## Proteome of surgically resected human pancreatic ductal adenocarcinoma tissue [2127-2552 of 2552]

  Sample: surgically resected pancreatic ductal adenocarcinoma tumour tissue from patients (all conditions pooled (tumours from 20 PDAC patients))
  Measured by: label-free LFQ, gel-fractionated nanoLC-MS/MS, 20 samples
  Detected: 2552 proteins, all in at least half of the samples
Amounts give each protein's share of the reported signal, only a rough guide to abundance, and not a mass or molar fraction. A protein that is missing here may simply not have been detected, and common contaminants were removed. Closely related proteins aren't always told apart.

2127. RPL8	9 ppm, found in 11 of 20
2128. CASP7	8.9 ppm, found in 13 of 20
2129. ACSL5	8.9 ppm, found in 11 of 20
2130. PTGES2	8.9 ppm, found in 14 of 20
2131. ACOX1	8.9 ppm, found in 13 of 20
2132. CPT1A/CPT1B	8.9 ppm, found in 17 of 20
2133. PPIC	8.8 ppm, found in 13 of 20
2134. DCTPP1	8.8 ppm, found in 11 of 20
2135. NAXD	8.8 ppm, found in 13 of 20
2136. PEF1	8.8 ppm, found in 15 of 20
2137. COPZ2	8.8 ppm, found in 15 of 20
2138. DPM1	8.7 ppm, found in 10 of 20
2139. RBM25	8.7 ppm, found in 16 of 20
2140. METAP1	8.7 ppm, found in 14 of 20
2141. TPPP3	8.7 ppm, found in 12 of 20
2142. BPGM	8.7 ppm, found in 13 of 20
2143. DAG1	8.7 ppm, found in 13 of 20
2144. PSME3	8.7 ppm, found in 16 of 20
2145. GBA1	8.7 ppm, found in 18 of 20
2146. JPT2	8.6 ppm, found in 10 of 20
2147. SART3	8.6 ppm, found in 15 of 20
2148. ACIN1	8.6 ppm, found in 14 of 20
2149. CHORDC1	8.6 ppm, found in 13 of 20
2150. BCAT2	8.6 ppm, found in 15 of 20
2151. SLIRP	8.6 ppm, found in 11 of 20
2152. IFITM3	8.6 ppm, found in 10 of 20
2153. GMPR2/GMPR	8.5 ppm, found in 13 of 20
2154. SRSF11	8.5 ppm, found in 17 of 20
2155. MGST1	8.5 ppm, found in 11 of 20
2156. TGOLN2	8.5 ppm, found in 16 of 20
2157. CNOT1	8.5 ppm, found in 19 of 20
2158. ALDH4A1	8.4 ppm, found in 12 of 20
2159. TOMM40	8.4 ppm, found in 13 of 20
2160. TIMM50	8.4 ppm, found in 12 of 20
2161. RRAGD/RRAGC	8.4 ppm, found in 19 of 20
2162. UBXN1	8.4 ppm, found in 14 of 20
2163. PECAM1	8.4 ppm, found in 13 of 20
2164. MRI1	8.4 ppm, found in 16 of 20
2165. SPAG9/MAPK8IP3	8.4 ppm, found in 15 of 20
2166. DYNLT1	8.3 ppm, found in 13 of 20
2167. REXO2	8.3 ppm, found in 10 of 20
2168. BAG6	8.3 ppm, found in 18 of 20
2169. PTPN23	8.3 ppm, found in 15 of 20
2170. AGTRAP	8.3 ppm, found in 13 of 20
2171. UCHL5	8.3 ppm, found in 14 of 20
2172. OXSR1	8.2 ppm, found in 13 of 20
2173. DPP9	8.2 ppm, found in 16 of 20
2174. AP3D1	8.2 ppm, found in 13 of 20
2175. NADK2	8.2 ppm, found in 14 of 20
2176. HPCAL1/HPCA	8.2 ppm, found in 11 of 20
2177. TAX1BP3	8.2 ppm, found in 11 of 20
2178. DSC2	8.2 ppm, found in 14 of 20
2179. ATAD1	8.1 ppm, found in 14 of 20
2180. SEC24A	8.1 ppm, found in 16 of 20
2181. CPB2	8.1 ppm, found in 13 of 20
2182. ARHGEF2	8.1 ppm, found in 16 of 20
2183. RAB3D	8.1 ppm, found in 10 of 20
2184. DRG1	8.1 ppm, found in 12 of 20
2185. UBTF	8.1 ppm, found in 14 of 20
2186. PIP4K2A	8 ppm, found in 13 of 20
2187. PABPC4/PABPC4L	8 ppm, found in 11 of 20
2188. EPS15	8 ppm, found in 16 of 20
2189. STAM2	8 ppm, found in 13 of 20
2190. MBOAT7	8 ppm, found in 15 of 20
2191. RIGI	8 ppm, found in 17 of 20
2192. VPS36	8 ppm, found in 13 of 20
2193. MMP8	7.9 ppm, found in 11 of 20
2194. FUCA1	7.9 ppm, found in 15 of 20
2195. VPS11	7.9 ppm, found in 19 of 20
2196. XPOT	7.9 ppm, found in 17 of 20
2197. NCF2	7.9 ppm, found in 13 of 20
2198. ARAP1	7.9 ppm, found in 16 of 20
2199. SMC1A	7.9 ppm, found in 13 of 20
2200. STRN3/STRN4	7.8 ppm, found in 14 of 20
2201. FKBP15	7.8 ppm, found in 18 of 20
2202. ADPGK	7.8 ppm, found in 15 of 20
2203. SPINT1	7.8 ppm, found in 14 of 20
2204. AP1M2	7.8 ppm, found in 14 of 20
2205. HCFC1	7.8 ppm, found in 12 of 20
2206. OPTN	7.7 ppm, found in 16 of 20
2207. PCYT2	7.7 ppm, found in 13 of 20
2208. ELMO1	7.7 ppm, found in 17 of 20
2209. DTX3L	7.7 ppm, found in 14 of 20
2210. TIMM13	7.7 ppm, found in 13 of 20
2211. SIRPA/SIRPB1/SIRPG	7.7 ppm, found in 13 of 20
2212. PTGS1/PTGS2	7.6 ppm, found in 11 of 20
2213. PGLYRP1	7.6 ppm, found in 10 of 20
2214. FN3KRP	7.6 ppm, found in 12 of 20
2215. ECHDC1	7.5 ppm, found in 13 of 20
2216. PTPN12	7.5 ppm, found in 12 of 20
2217. ARFGAP3	7.5 ppm, found in 14 of 20
2218. BCLAF1	7.5 ppm, found in 13 of 20
2219. GCLC	7.5 ppm, found in 12 of 20
2220. NCBP1	7.5 ppm, found in 15 of 20
2221. RPRD1B	7.5 ppm, found in 13 of 20
2222. EXOC2	7.5 ppm, found in 15 of 20
2223. LSM2	7.4 ppm, found in 14 of 20
2224. SEC62	7.4 ppm, found in 11 of 20
2225. GNAI1	7.4 ppm, found in 14 of 20
2226. EMC1	7.3 ppm, found in 14 of 20
2227. NPLOC4	7.3 ppm, found in 13 of 20
2228. UROD	7.3 ppm, found in 13 of 20
2229. BCAT1	7.3 ppm, found in 13 of 20
2230. RBKS	7.3 ppm, found in 10 of 20
2231. PXN	7.3 ppm, found in 12 of 20
2232. SSH3	7.3 ppm, found in 17 of 20
2233. EPN1/EPN3	7.2 ppm, found in 16 of 20
2234. COL8A1	7.2 ppm, found in 12 of 20
2235. GNAO1	7.2 ppm, found in 11 of 20
2236. NT5C	7.2 ppm, found in 10 of 20
2237. SHTN1	7.2 ppm, found in 13 of 20
2238. EMILIN2	7.1 ppm, found in 19 of 20
2239. APOO	7.1 ppm, found in 11 of 20
2240. SLC16A3	7.1 ppm, found in 12 of 20
2241. NUP155	7 ppm, found in 17 of 20
2242. SH3KBP1	7 ppm, found in 15 of 20
2243. DDX46	7 ppm, found in 15 of 20
2244. DDI2/DDI1	7 ppm, found in 13 of 20
2245. GCLM	7 ppm, found in 12 of 20
2246. PANK4	7 ppm, found in 17 of 20
2247. NUP205	6.9 ppm, found in 14 of 20
2248. LPCAT2	6.9 ppm, found in 13 of 20
2249. CALB2	6.9 ppm, found in 10 of 20
2250. HDHD2	6.9 ppm, found in 15 of 20
2251. DCUN1D1	6.9 ppm, found in 11 of 20
2252. EXOC1	6.9 ppm, found in 17 of 20
2253. SULF1	6.9 ppm, found in 14 of 20
2254. NAGLU	6.8 ppm, found in 15 of 20
2255. CTBP2	6.8 ppm, found in 14 of 20
2256. DARS2	6.8 ppm, found in 13 of 20
2257. TCERG1/TCERG1L	6.8 ppm, found in 13 of 20
2258. PAK1	6.8 ppm, found in 13 of 20
2259. GNPNAT1	6.8 ppm, found in 10 of 20
2260. SNRPF	6.8 ppm, found in 11 of 20
2261. SEC16A	6.7 ppm, found in 13 of 20
2262. TM9SF4	6.7 ppm, found in 10 of 20
2263. COG5	6.7 ppm, found in 16 of 20
2264. ARSA	6.7 ppm, found in 11 of 20
2265. MTX1	6.6 ppm, found in 14 of 20
2266. PSAT1	6.6 ppm, found in 12 of 20
2267. PPFIBP1	6.6 ppm, found in 14 of 20
2268. PPP6C	6.6 ppm, found in 12 of 20
2269. UBE4A	6.6 ppm, found in 13 of 20
2270. AP1S1	6.6 ppm, found in 12 of 20
2271. SELENOF	6.6 ppm, found in 17 of 20
2272. MMP14	6.6 ppm, found in 10 of 20
2273. ERGIC3	6.6 ppm, found in 13 of 20
2274. ME1	6.6 ppm, found in 12 of 20
2275. SLFN5	6.6 ppm, found in 17 of 20
2276. LSS	6.6 ppm, found in 11 of 20
2277. RRAS2	6.6 ppm, found in 16 of 20
2278. CLPP	6.5 ppm, found in 10 of 20
2279. NUDT2	6.5 ppm, found in 13 of 20
2280. PMPCB	6.5 ppm, found in 13 of 20
2281. VPS16	6.5 ppm, found in 16 of 20
2282. MVD	6.5 ppm, found in 10 of 20
2283. PKP2	6.4 ppm, found in 11 of 20
2284. FKBP7	6.4 ppm, found in 12 of 20
2285. SH3PXD2B	6.4 ppm, found in 13 of 20
2286. DLG1/DLG4	6.3 ppm, found in 14 of 20
2287. NDUFB7	6.3 ppm, found in 10 of 20
2288. NRDC	6.3 ppm, found in 16 of 20
2289. CNPY3	6.3 ppm, found in 10 of 20
2290. RPS6KA1/MASTL/MAST3/…	6.3 ppm, found in 14 of 20
2291. TTC1	6.3 ppm, found in 13 of 20
2292. KLC4	6.2 ppm, found in 13 of 20
2293. ENPP1	6.2 ppm, found in 12 of 20
2294. RBPMS/RBPMS2	6.2 ppm, found in 12 of 20
2295. PCSK1N	6.2 ppm, found in 10 of 20
2296. P0DOX3 (Immunoglobulin delta heavy chain)	6.2 ppm, found in 10 of 20
2297. RENBP	6.2 ppm, found in 12 of 20
2298. UBE2V2	6.2 ppm, found in 11 of 20
2299. SGCD	6.1 ppm, found in 11 of 20
2300. YBX3	6.1 ppm, found in 11 of 20
2301. ACADS	6.1 ppm, found in 12 of 20
2302. VTI1B	6 ppm, found in 14 of 20
2303. QKI	6 ppm, found in 13 of 20
2304. COG4	6 ppm, found in 16 of 20
2305. PROCR	6 ppm, found in 15 of 20
2306. GBF1	6 ppm, found in 16 of 20
2307. HIP1	6 ppm, found in 11 of 20
2308. MCM2	6 ppm, found in 11 of 20
2309. ATP5PF	5.9 ppm, found in 11 of 20
2310. CIAPIN1	5.9 ppm, found in 12 of 20
2311. STXBP3	5.9 ppm, found in 14 of 20
2312. SGPL1	5.9 ppm, found in 10 of 20
2313. MX2	5.9 ppm, found in 11 of 20
2314. ITGAX/ITGAD	5.9 ppm, found in 15 of 20
2315. GOLGA5	5.9 ppm, found in 14 of 20
2316. NUDT4/NUDT11/NUDT10	5.9 ppm, found in 11 of 20
2317. SCAMP1	5.9 ppm, found in 12 of 20
2318. SHPK	5.9 ppm, found in 14 of 20
2319. ATXN2L	5.9 ppm, found in 12 of 20
2320. LNPK	5.9 ppm, found in 17 of 20
2321. KPNA6	5.8 ppm, found in 12 of 20
2322. POLR2H	5.8 ppm, found in 14 of 20
2323. UFD1	5.8 ppm, found in 13 of 20
2324. STRN	5.8 ppm, found in 12 of 20
2325. LNPEP	5.8 ppm, found in 15 of 20
2326. NUP210	5.7 ppm, found in 15 of 20
2327. CACNA2D1	5.7 ppm, found in 14 of 20
2328. PARP9	5.7 ppm, found in 12 of 20
2329. TXNRD2	5.7 ppm, found in 13 of 20
2330. KPNA3	5.7 ppm, found in 11 of 20
2331. RTCA	5.7 ppm, found in 11 of 20
2332. IGFALS	5.6 ppm, found in 11 of 20
2333. SPATS2L	5.6 ppm, found in 10 of 20
2334. PROM1	5.6 ppm, found in 10 of 20
2335. THEM6	5.6 ppm, found in 11 of 20
2336. MTX2	5.6 ppm, found in 10 of 20
2337. TIMP3	5.6 ppm, found in 10 of 20
2338. F13B	5.6 ppm, found in 14 of 20
2339. GALNT7	5.5 ppm, found in 10 of 20
2340. LACTB2	5.5 ppm, found in 13 of 20
2341. HSPA12A	5.5 ppm, found in 13 of 20
2342. ATG7	5.5 ppm, found in 14 of 20
2343. ARHGEF1	5.5 ppm, found in 12 of 20
2344. ARFGEF2	5.5 ppm, found in 17 of 20
2345. CARD19	5.5 ppm, found in 11 of 20
2346. PGM5	5.5 ppm, found in 12 of 20
2347. ATP13A1	5.4 ppm, found in 14 of 20
2348. SAA1/SAA2	5.4 ppm, found in 10 of 20
2349. SLC44A1	5.4 ppm, found in 13 of 20
2350. HERC4	5.4 ppm, found in 14 of 20
2351. PLEK	5.3 ppm, found in 13 of 20
2352. RAB4A	5.3 ppm, found in 12 of 20
2353. SLC44A2	5.3 ppm, found in 11 of 20
2354. IFIT1	5.3 ppm, found in 11 of 20
2355. STIM1	5.3 ppm, found in 14 of 20
2356. AIDA	5.2 ppm, found in 11 of 20
2357. MAN2A1	5.2 ppm, found in 13 of 20
2358. HMCN1	5.2 ppm, found in 12 of 20
2359. ABR/BCR	5.2 ppm, found in 15 of 20
2360. CUL4B	5.2 ppm, found in 13 of 20
2361. SERPINB8	5.1 ppm, found in 12 of 20
2362. ATXN10	5.1 ppm, found in 11 of 20
2363. ARHGEF7	5.1 ppm, found in 12 of 20
2364. CD109	5.1 ppm, found in 14 of 20
2365. CLSTN1	5.1 ppm, found in 13 of 20
2366. SPTLC1	5.1 ppm, found in 11 of 20
2367. C1orf198	5.1 ppm, found in 10 of 20
2368. NFKB1	5.1 ppm, found in 11 of 20
2369. IFI35	5.1 ppm, found in 11 of 20
2370. PPP1R21	5.1 ppm, found in 12 of 20
2371. EXOC5	5.1 ppm, found in 13 of 20
2372. BABAM1	5.1 ppm, found in 14 of 20
2373. SEH1L	5.1 ppm, found in 15 of 20
2374. MGLL	5 ppm, found in 11 of 20
2375. CHMP1A	5 ppm, found in 11 of 20
2376. TTC9C	5 ppm, found in 11 of 20
2377. PPP1R2/PPP1R2B	5 ppm, found in 10 of 20
2378. SLC25A12	5 ppm, found in 11 of 20
2379. PLPBP	5 ppm, found in 10 of 20
2380. COPG2	5 ppm, found in 14 of 20
2381. CUL5	5 ppm, found in 13 of 20
2382. KYNU	4.9 ppm, found in 10 of 20
2383. U2SURP	4.9 ppm, found in 13 of 20
2384. RP2	4.9 ppm, found in 13 of 20
2385. ECPAS	4.9 ppm, found in 13 of 20
2386. SYNE2	4.9 ppm, found in 11 of 20
2387. NLN	4.9 ppm, found in 13 of 20
2388. ELMOD2	4.9 ppm, found in 14 of 20
2389. SP100/SP140L	4.9 ppm, found in 14 of 20
2390. CKAP5	4.9 ppm, found in 13 of 20
2391. DERA	4.9 ppm, found in 12 of 20
2392. ATG3	4.9 ppm, found in 10 of 20
2393. NCF1/NCF1B/NCF1C	4.9 ppm, found in 10 of 20
2394. MMUT	4.8 ppm, found in 12 of 20
2395. COQ9	4.8 ppm, found in 12 of 20
2396. RPA2	4.8 ppm, found in 10 of 20
2397. NDUFS8	4.8 ppm, found in 11 of 20
2398. MAPKAPK2/MAPKAPK3/TSSK3/…	4.8 ppm, found in 10 of 20
2399. VPS35L	4.8 ppm, found in 13 of 20
2400. RRAGA	4.8 ppm, found in 12 of 20
2401. SORBS2	4.7 ppm, found in 11 of 20
2402. IRF3	4.7 ppm, found in 12 of 20
2403. RAD21/RAD21L1	4.7 ppm, found in 12 of 20
2404. C11orf68	4.7 ppm, found in 12 of 20
2405. CSTF2	4.7 ppm, found in 13 of 20
2406. EXOC8	4.7 ppm, found in 11 of 20
2407. SEC24B	4.6 ppm, found in 16 of 20
2408. HLA-F	4.6 ppm, found in 11 of 20
2409. ANKRD44/ANKRD28	4.6 ppm, found in 13 of 20
2410. NUP88	4.6 ppm, found in 12 of 20
2411. RANBP3	4.6 ppm, found in 11 of 20
2412. PCCB	4.5 ppm, found in 11 of 20
2413. LUC7L3	4.5 ppm, found in 12 of 20
2414. RAE1	4.5 ppm, found in 10 of 20
2415. PHLDB1	4.5 ppm, found in 15 of 20
2416. TCEAL3/TCEAL5/TCEAL6	4.5 ppm, found in 12 of 20
2417. VILL	4.5 ppm, found in 10 of 20
2418. POLR2E	4.5 ppm, found in 12 of 20
2419. RBX1	4.4 ppm, found in 11 of 20
2420. ITCH	4.4 ppm, found in 11 of 20
2421. TMED1	4.4 ppm, found in 11 of 20
2422. STAB1	4.4 ppm, found in 18 of 20
2423. DBT	4.4 ppm, found in 10 of 20
2424. WDR82	4.3 ppm, found in 12 of 20
2425. MYD88	4.3 ppm, found in 12 of 20
2426. NAA15/NAA16	4.3 ppm, found in 11 of 20
2427. ST14	4.3 ppm, found in 14 of 20
2428. PGGT1B	4.3 ppm, found in 15 of 20
2429. TBK1/IKBKE	4.2 ppm, found in 13 of 20
2430. GATD1	4.2 ppm, found in 11 of 20
2431. KDSR	4.2 ppm, found in 10 of 20
2432. GNL1	4.2 ppm, found in 11 of 20
2433. MTREX	4.2 ppm, found in 15 of 20
2434. ABCD3	4.2 ppm, found in 11 of 20
2435. AMDHD2	4.2 ppm, found in 12 of 20
2436. MCM6	4.2 ppm, found in 12 of 20
2437. COMMD9	4.2 ppm, found in 10 of 20
2438. GIMAP1	4.2 ppm, found in 10 of 20
2439. PNN	4.2 ppm, found in 11 of 20
2440. DDX23	4.2 ppm, found in 10 of 20
2441. NEK9/MACROH2A2	4.1 ppm, found in 11 of 20
2442. PRPF40A	4.1 ppm, found in 11 of 20
2443. ATRN	4 ppm, found in 12 of 20
2444. PRPSAP1	4 ppm, found in 13 of 20
2445. RABL6	4 ppm, found in 10 of 20
2446. UBA5	4 ppm, found in 11 of 20
2447. QPCT	4 ppm, found in 13 of 20
2448. APOBR	4 ppm, found in 14 of 20
2449. MEMO1	4 ppm, found in 12 of 20
2450. TBL1XR1/TBL1X/TBL1Y	4 ppm, found in 10 of 20
2451. CAPN5	4 ppm, found in 11 of 20
2452. DOCK7	3.9 ppm, found in 10 of 20
2453. LOXL1	3.9 ppm, found in 11 of 20
2454. PFAS	3.9 ppm, found in 12 of 20
2455. ILVBL	3.9 ppm, found in 11 of 20
2456. RAB9A/RAB9B	3.9 ppm, found in 12 of 20
2457. LZTFL1	3.9 ppm, found in 10 of 20
2458. CHERP	3.9 ppm, found in 12 of 20
2459. NRAS	3.9 ppm, found in 10 of 20
2460. FGL2	3.9 ppm, found in 12 of 20
2461. DAB2	3.9 ppm, found in 10 of 20
2462. IL16	3.9 ppm, found in 10 of 20
2463. USP15	3.8 ppm, found in 13 of 20
2464. FARP1	3.8 ppm, found in 10 of 20
2465. SLC12A2/SLC12A1	3.8 ppm, found in 13 of 20
2466. GSDMD	3.8 ppm, found in 10 of 20
2467. UBE3A	3.8 ppm, found in 14 of 20
2468. MAP2K3	3.8 ppm, found in 13 of 20
2469. SRSF4	3.8 ppm, found in 11 of 20
2470. PTP4A2/PTP4A1	3.8 ppm, found in 10 of 20
2471. PPME1	3.8 ppm, found in 12 of 20
2472. MRPL46	3.8 ppm, found in 10 of 20
2473. NPC1	3.8 ppm, found in 10 of 20
2474. DCAF7	3.8 ppm, found in 11 of 20
2475. ASMTL	3.7 ppm, found in 11 of 20
2476. ACTR10	3.6 ppm, found in 11 of 20
2477. FDXR	3.6 ppm, found in 10 of 20
2478. FEN1	3.6 ppm, found in 10 of 20
2479. IRGQ	3.5 ppm, found in 10 of 20
2480. DNAJC5	3.5 ppm, found in 10 of 20
2481. PTPRK	3.5 ppm, found in 11 of 20
2482. SON	3.5 ppm, found in 11 of 20
2483. COG7	3.5 ppm, found in 13 of 20
2484. TRNT1	3.5 ppm, found in 10 of 20
2485. COG1	3.4 ppm, found in 13 of 20
2486. GRK2/GRK3	3.4 ppm, found in 11 of 20
2487. TMEM256	3.4 ppm, found in 10 of 20
2488. ACAP2/ACAP3	3.4 ppm, found in 12 of 20
2489. SEC63	3.4 ppm, found in 11 of 20
2490. NSUN2	3.3 ppm, found in 12 of 20
2491. PRKCD/PRKCQ	3.2 ppm, found in 11 of 20
2492. SCRIB	3.2 ppm, found in 10 of 20
2493. TM9SF1	3.2 ppm, found in 12 of 20
2494. AKT1/AKT3	3.2 ppm, found in 10 of 20
2495. PPP1R12C	3.2 ppm, found in 12 of 20
2496. PDS5B	3.1 ppm, found in 12 of 20
2497. MYO1G	3.1 ppm, found in 10 of 20
2498. PRNP	3.1 ppm, found in 10 of 20
2499. TMEM30A	3.1 ppm, found in 11 of 20
2500. PIGT	3.1 ppm, found in 12 of 20
2501. RHOT2	3.1 ppm, found in 10 of 20
2502. MMS19	3.1 ppm, found in 12 of 20
2503. FCSK	3.1 ppm, found in 12 of 20
2504. EIF2B3	3 ppm, found in 11 of 20
2505. TRIM47	3 ppm, found in 11 of 20
2506. PPP4R1	3 ppm, found in 13 of 20
2507. EVPL/EVPLL	3 ppm, found in 10 of 20
2508. THOP1	3 ppm, found in 10 of 20
2509. SNX4	3 ppm, found in 10 of 20
2510. TAOK3	3 ppm, found in 12 of 20
2511. NT5C3A	3 ppm, found in 11 of 20
2512. EPS8	2.9 ppm, found in 10 of 20
2513. CD93	2.9 ppm, found in 10 of 20
2514. SEC14L2/SEC14L3	2.9 ppm, found in 10 of 20
2515. TNS3	2.8 ppm, found in 10 of 20
2516. ACSL4	2.8 ppm, found in 10 of 20
2517. SORT1	2.8 ppm, found in 11 of 20
2518. IKBKB	2.8 ppm, found in 14 of 20
2519. ZW10	2.8 ppm, found in 11 of 20
2520. FUT8	2.7 ppm, found in 10 of 20
2521. KIAA2013	2.7 ppm, found in 10 of 20
2522. GHDC	2.7 ppm, found in 10 of 20
2523. WASHC4	2.7 ppm, found in 11 of 20
2524. FSTL1	2.7 ppm, found in 10 of 20
2525. LY75	2.7 ppm, found in 10 of 20
2526. TMEM87A	2.7 ppm, found in 10 of 20
2527. VPS53	2.6 ppm, found in 13 of 20
2528. CDH13	2.6 ppm, found in 11 of 20
2529. ACE	2.6 ppm, found in 12 of 20
2530. PDS5A	2.5 ppm, found in 11 of 20
2531. PC	2.5 ppm, found in 10 of 20
2532. USP10	2.5 ppm, found in 11 of 20
2533. MFN2	2.4 ppm, found in 10 of 20
2534. MANBA	2.4 ppm, found in 10 of 20
2535. ELMO2	2.3 ppm, found in 10 of 20
2536. CLIP1	2.3 ppm, found in 10 of 20
2537. PTK2	2.3 ppm, found in 13 of 20
2538. FMNL1	2.2 ppm, found in 10 of 20
2539. TMEM214	2.2 ppm, found in 11 of 20
2540. MIOS	2.2 ppm, found in 10 of 20
2541. PRKCA/PRKCG	2.1 ppm, found in 11 of 20
2542. NUP160	2.1 ppm, found in 10 of 20
2543. SLMAP	2.1 ppm, found in 10 of 20
2544. ABCC3	2 ppm, found in 11 of 20
2545. CUL1	2 ppm, found in 11 of 20
2546. APPL2	2 ppm, found in 10 of 20
2547. DOCK2	1.9 ppm, found in 11 of 20
2548. SPARCL1	1.8 ppm, found in 10 of 20
2549. SLC12A4/SLC12A6	1.6 ppm, found in 11 of 20
2550. SYNPO	1.5 ppm, found in 10 of 20
2551. SPRYD7	1.2 ppm, found in 10 of 20
2552. OPLAH	1.1 ppm, found in 12 of 20